Catalase-peroxidase 2 (katG2) in Mycolicibacterium smegmatis

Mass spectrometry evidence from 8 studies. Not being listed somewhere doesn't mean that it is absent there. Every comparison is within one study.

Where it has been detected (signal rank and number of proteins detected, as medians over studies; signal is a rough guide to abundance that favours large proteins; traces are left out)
cultured cells — no. 160 of 2800 (7 studies, 52 to 520)

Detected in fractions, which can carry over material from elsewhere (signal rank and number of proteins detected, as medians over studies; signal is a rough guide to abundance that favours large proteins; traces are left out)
cultured cells, soluble fraction — no. 270 of 1600 (1 study)
cultured cells, ribosomes — no. 890 of 3100 (1 study)

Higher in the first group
nagA deletion vs wild type — soluble protein fraction of Mycobacterium smegmatis mc2155 cells grown in 7H9 medium — 2.1-fold (n=3)